**RAB6B Ras-related protein Rab-6B in Homo sapiens (entries 1 to 210 of 420)**

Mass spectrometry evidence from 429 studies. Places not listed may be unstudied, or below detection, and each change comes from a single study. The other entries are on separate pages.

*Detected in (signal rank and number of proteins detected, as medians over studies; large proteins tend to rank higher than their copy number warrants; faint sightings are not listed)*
* bile duct | rank 180 of 4600 (1 study)
* occipital cortex | rank 170 of 3800 (1 study)
* temporal lobe | rank 170 of 3800 (1 study)
* macrophages | rank 200 of 3900 (1 study)
* parietal cortex | rank 200 of 3700 (1 study)
* ovary | rank 190 of 2300 (1 study)
* skeletal muscle organoids | rank 130 of 920 (1 study)
* HT-29 cells | rank 450 of 9400 (2 studies, 370 to 540)
* placenta | rank 260 of 2500 (1 study)
* platelets | rank 300 of 3300 (6 studies, 85 to 760)
* 2-cell embryo | rank 450 of 6100 (1 study)
* brain | rank 410 of 4700 (5 studies, 190 to 1100)
* K029A cells | rank 490 of 6600 (1 study)
* brainstem | rank 400 of 4000 (1 study)
* appendix | rank 290 of 2000 (1 study)
* adrenal gland | rank 400 of 3600 (1 study)
* blood platelets | rank 370 of 2600 (4 studies, 140 to 630)
* Panc-1 cells | rank 590 of 6600 (5 studies, 520 to 3300)
* medulla oblongata | rank 400 of 2900 (1 study)
* germinal vesicle oocytes | rank 580 of 6000 (1 study)
* peripheral blood leukemia cells | rank 580 of 5800 (1 study)
* oocytes | rank 340 of 1900 (1 study)
* endometrium | rank 490 of 4000 (1 study)
* paraganglioma | rank 480 of 3500 (1 study)
* temporal cortex | rank 610 of 4800 (2 studies, 590 to 630)
* differentiated neural progenitor cells | rank 690 of 5900 (1 study)
* white matter | rank 410 of 2000 (6 studies, 130 to 1900)
* leukocytes | rank 280 of 880 (1 study)
* BE(2)-C cells | rank 810 of 7400 (1 study)
* HEL cells | rank 720 of 5500 (1 study)
* subcutaneous adipose tissue | rank 630 of 3900 (2 studies, 510 to 750)
* trigeminal ganglion | rank 480 of 2300 (1 study)
* imBMEP-A cells | rank 610 of 3500 (1 study)
* brain organoids (Homo sapiens with Oropouche virus) | rank 750 of 5200 (1 study)
* KCNR cells | rank 980 of 8700 (1 study)
* thrombus | rank 370 of 1200 (1 study)
* hematopoietic stem cells | rank 620 of 3500 (1 study)
* substantia nigra | rank 780 of 5000 (2 studies, 470 to 1100)
* cerebral organoids | rank 830 of 5700 (8 studies, middle half 380 to 1300)
* Mast97 cells | rank 1000 of 8700 (1 study)
* cerebral cortex | rank 840 of 5500 (5 studies, 140 to 1300)
* MAST109 cells | rank 1100 of 8700 (1 study)
* subplate | rank 330 of 830 (1 study)
* cerebellum | rank 700 of 3700 (5 studies, 220 to 1500)
* seminal vesicle | rank 500 of 1800 (1 study)
* spinal cord | rank 340 of 820 (1 study)
* visceral adipose tissue | rank 570 of 2300 (1 study)
* iPSC-derived cortical neurons | rank 900 of 5500 (2 studies, 480 to 1300)
* MEG-01 cells | rank 1100 of 7300 (2 studies, 840 to 1300)
* colon organoids | rank 750 of 3300 (1 study)
* tonsil | rank 610 of 2200 (1 study)
* iPSC-derived midbrain dopaminergic neurons | rank 1100 of 6800 (2 studies)
* anus | rank 670 of 2600 (1 study)
* urothelial cells | rank 1200 of 7500 (1 study)
* urothelial cells (Homo sapiens with BK polyomavirus) | rank 1200 of 7500 (1 study)
* blood serum | rank 520 of 1300 (1 study)
* cerebellar cortex | rank 560 of 1500 (1 study)
* frontal cortex | rank 880 of 3700 (5 studies, 200 to 1300)
* OVCAR-3 cells | rank 1400 of 8700 (2 studies, 470 to 2300)
* blood | rank 870 of 3400 (1 study)
* cerebellar white matter | rank 440 of 890 (1 study)
* glioblastoma | rank 980 of 4300 (4 studies, 680 to 1100)
* induced neurons | rank 1200 of 5900 (5 studies, 830 to 1600)
* dorsal subventricular zone | rank 420 of 770 (1 study)
* entorhinal cortex | rank 1100 of 4800 (1 study)
* CA1 region of hippocampus | rank 1100 of 5300 (1 study)
* prefrontal cortex | rank 640 of 1600 (3 studies, 150 to 700)
* iPSC-derived neurons | rank 1300 of 6900 (5 studies, 520 to 2400)
* olfactory bulb | rank 890 of 3000 (2 studies, 420 to 1400)
* LGG275 astrocytoma cells | rank 1200 of 5300 (1 study)
* infected red blood cells (Plasmodium falciparum with Homo sapiens) | rank 720 of 1900 (1 study)
* dorsolateral prefrontal cortex | rank 890 of 2800 (1 study)
* middle temporal gyrus | rank 960 of 3200 (1 study)
* retina | rank 1100 of 4100 (2 studies, 400 to 1800)
* sensorimotor cortex | rank 1000 of 3200 (1 study)
* brainstem organoids | rank 970 of 3000 (1 study)
* iPSC-derived neural stem cells | rank 700 of 1500 (1 study)
* hippocampus | rank 1200 of 4100 (4 studies, 780 to 1500)
* high-grade glioma | rank 1100 of 3500 (2 studies, 890 to 1200)
* semen | rank 770 of 1800 (1 study)
* cortical organoids | rank 1300 of 4900 (4 studies, 770 to 1700)
* Purkinje cells | rank 1100 of 3400 (1 study)
* motor cortex | rank 1000 of 3000 (1 study)
* anterior lens capsule | rank 1400 of 5500 (1 study)
* perirhinal cortex | rank 1400 of 4900 (1 study)
* aortic smooth muscle cells | rank 1400 of 5300 (1 study)
* iPSC-derived neural stem cells (Homo sapiens with Dengue virus) | rank 770 of 1500 (1 study)
* iPSC-derived dopaminergic neurons | rank 1900 of 8800 (1 study)
* NBL-S cells | rank 1300 of 3900 (1 study)
* MCF7-TR cells | rank 1100 of 3100 (1 study)
* KURAMOCHI cells | rank 1500 of 5100 (1 study)
* dentate gyrus | rank 1500 of 4900 (1 study)
* iPSC-derived neural stem cells (Homo sapiens with Zika virus) | rank 820 of 1500 (1 study)
* thyroid | rank 970 of 2100 (2 studies, 880 to 1100)
* HK-2 cells | rank 1500 of 4600 (2 studies, 1400 to 1500)
* renal proximal tubular epithelial cells | rank 1900 of 7500 (1 study)
* renal proximal tubular epithelial cells (Homo sapiens with BK polyomavirus) | rank 1900 of 7500 (1 study)
* 786-O cells | rank 870 of 1600 (1 study)
* LX-2 cells | rank 1900 of 7300 (2 studies, 1400 to 2300)
* neural progenitor cells | rank 1900 of 7500 (2 studies, 1200 to 2600)
* occipital artery | rank 1400 of 4200 (1 study)
* iPSC-derived neuronal cells | rank 1900 of 7600 (1 study)
* frontal lobe | rank 1200 of 2900 (1 study)
* heart | rank 1500 of 4200 (3 studies, 520 to 1600)
* ACH-3P cells | rank 1200 of 2600 (1 study)
* LPS141 cells | rank 1900 of 6600 (1 study)
* blastocyst | rank 1800 of 5800 (1 study)
* HFFF-TERT fibroblasts (Homo sapiens with Vaccinia virus) | rank 1800 of 5800 (1 study)
* chorionic villi | rank 920 of 1500 (1 study)
* retinal pigment epithelium | rank 2000 of 7100 (1 study)
* lung tumor | rank 2000 of 6800 (2 studies, 1100 to 2900)
* H1299 cells | rank 1800 of 5700 (2 studies, 1500 to 2100)
* medulloblastoma tumor | rank 2200 of 8300 (1 study)
* NIH:OVCAR-3 cells | rank 1700 of 4900 (1 study)
* left ventricle myocardium | rank 1300 of 2800 (1 study)
* HFFF-TERT fibroblasts | rank 1900 of 5700 (1 study)
* midbrain organoids | rank 1700 of 4400 (2 studies, 1600 to 1800)
* meninges | rank 1300 of 2400 (1 study)
* medulloblastoma | rank 2400 of 7700 (2 studies, 2200 to 2500)
* kidney organoids | rank 1800 of 4200 (1 study)
* teratoma | rank 1600 of 3400 (1 study)
* urinary bladder | rank 1100 of 1600 (1 study)
* neural stem cells | rank 2500 of 8400 (2 studies, 1500 to 3600)
* HEK293T cells | rank 2300 of 6400 (17 studies, middle half 1200 to 3500)
* kidney | rank 1600 of 3200 (1 study)
* prostate cancer cells | rank 2600 of 8400 (2 studies, 950 to 4300)
* hepatocyte-like cells | rank 1700 of 3300 (1 study)
* Flp-In T-REx 293 cells | rank 2700 of 8300 (1 study)
* NCI-H2030 cells | rank 2400 of 6200 (1 study)
* cortical neurons | rank 1400 of 2200 (1 study)
* MCF10A cells | rank 2800 of 8400 (2 studies, 900 to 4700)
* iPSC-derived astrocytes | rank 2500 of 6800 (4 studies, 1500 to 3400)
* cortical plate | rank 1600 of 2600 (1 study)
* temporal artery | rank 2000 of 4200 (1 study)
* intestinal organoid monolayers (Homo sapiens with microbial community) | rank 2500 of 6300 (1 study)
* premotor cortex | rank 1900 of 3700 (1 study)
* heart left ventricle | rank 2600 of 6800 (2 studies, 640 to 4600)
* left ventricle | rank 2500 of 6200 (3 studies, 2000 to 3300)
* thyroid gland | rank 2000 of 4000 (1 study)
* MCF7 cells | rank 2700 of 6900 (4 studies, 350 to 5100)
* ventricular zone | rank 1700 of 2600 (1 study)
* U2OS cells | rank 2900 of 7300 (6 studies, 540 to 5100)
* GP2d cells | rank 2800 of 6700 (1 study)
* RD cells (Homo sapiens with Enterovirus A71) | rank 1700 of 2600 (1 study)
* ERα-CALUX cells | rank 2400 of 4700 (1 study)
* myocardium | rank 2700 of 6000 (1 study)
* A2780 cells | rank 3000 of 7600 (2 studies, 1100 to 4900)
* SET-2 cells | rank 2700 of 5900 (1 study)
* HUVEC | rank 3300 of 8900 (2 studies, 670 to 5900)
* Ishikawa cells | rank 2900 of 6800 (1 study)
* skeletal muscle | rank 1800 of 2700 (1 study)
* HEL92.1.7 cells | rank 2700 of 5800 (1 study)
* SH-SY5Y cells | rank 3100 of 7500 (13 studies, middle half 1800 to 3400)
* glioblastoma primary cells | rank 2000 of 3200 (1 study)
* iPSC-derived astrocytes (Homo sapiens with JC polyomavirus) | rank 3100 of 7600 (1 study)
* prostate | rank 2500 of 4700 (2 studies, 1100 to 3800)
* OVCAR-8 cells | rank 2800 of 6000 (1 study)
* K562 cells | rank 3000 of 7100 (9 studies, middle half 840 to 4000)
* NCI-H660 cells | rank 3500 of 9500 (1 study)
* interventricular septum | rank 2700 of 5400 (1 study)
* HEK293 cells | rank 3100 of 7100 (20 studies, middle half 2500 to 4100)
* TT cells | rank 3300 of 8100 (1 study)
* Kasumi-1 cells | rank 2500 of 4500 (3 studies, 1600 to 3300)
* pluripotent stem cells | rank 2800 of 5600 (1 study)
* proximal tubular epithelial cells | rank 3000 of 6400 (1 study)
* A375 cells | rank 3400 of 8000 (5 studies, 1400 to 6000)
* HCC1937 cells | rank 2400 of 4100 (1 study)
* astrocytes | rank 2800 of 5600 (1 study)
* SW480 cells | rank 3500 of 8500 (3 studies, 470 to 3500)
* ovarian tumor | rank 3400 of 8100 (2 studies, 3300 to 3500)
* H460 cells | rank 3100 of 6500 (1 study)
* induced pluripotent stem cells | rank 3400 of 7800 (7 studies, 1200 to 4500)
* COR-L24 cells | rank 3500 of 8500 (1 study)
* pancreatic neuroendocrine neoplasm | rank 3300 of 7000 (1 study)
* glioblastoma tumor | rank 2200 of 3100 (1 study)
* pluripotent stem cell-derived neurons | rank 2500 of 4100 (1 study)
* iPSC-derived neural cells | rank 3700 of 8300 (1 study)
* LUHMES cells | rank 2800 of 4700 (2 studies, 2000 to 3500)
* Jurkat cells | rank 3500 of 7500 (4 studies, 1200 to 5200)
* GSC456 glioblastoma stem cells | rank 3400 of 7000 (1 study)
* pancreatic islets | rank 3400 of 6900 (1 study)
* QBI-293 cells | rank 3400 of 7000 (1 study)
* peripheral blood mononuclear cells | rank 3200 of 6300 (3 studies, 2100 to 4100)
* SK-MEL-2 cells | rank 3300 of 6600 (1 study)
* lung | rank 3800 of 8800 (3 studies, 570 to 5900)
* honeycomb cyst airway | rank 2400 of 3500 (1 study)
* iPSC-derived retinal pigment epithelium | rank 3600 of 7600 (1 study)
* VCaP cells | rank 3300 of 6300 (2 studies, 3300 to 3400)
* MIA PaCa-2 cells | rank 3500 of 6800 (3 studies, 3100 to 5600)
* HAP1 cells | rank 3700 of 7600 (5 studies, 3200 to 3900)
* ChiPS4 cells | rank 2700 of 3900 (1 study)
* T47D cells | rank 3300 of 5900 (3 studies, 2000 to 4300)
* skin tumor | rank 3500 of 6500 (1 study)
* astrocytes (Homo sapiens with Human immunodeficiency virus 1 with Severe acute respiratory syndrome coronavirus 2) | rank 3300 of 5600 (1 study)
* astrocytes (Homo sapiens with Severe acute respiratory syndrome coronavirus 2) | rank 3300 of 5600 (1 study)
* SK-N-BE(2) cells | rank 3800 of 7600 (1 study)
* HCT116 cells | rank 4000 of 8300 (5 studies, 3500 to 5700)
* embryonic stem cells | rank 4000 of 8100 (4 studies, 1000 to 4500)
* embryoid bodies | rank 3800 of 7200 (1 study)
* skull | rank 3200 of 5100 (1 study)
* craniopharyngioma | rank 3300 of 5300 (1 study)
* induced hepatocytes | rank 3400 of 5900 (1 study)
* vertebra | rank 3400 of 5700 (1 study)
* valve interstitial cells | rank 4000 of 7600 (1 study)
* prostate cancer organoids | rank 3900 of 7100 (1 study)
* T-REx-293 cells | rank 4300 of 8900 (1 study)
* HEK293 Flp-In cells | rank 4200 of 8400 (1 study)
* UT-7 cells | rank 3600 of 5900 (1 study)
* left atrium | rank 3400 of 5300 (1 study)
* KYSE-270 cells | rank 4300 of 8300 (1 study)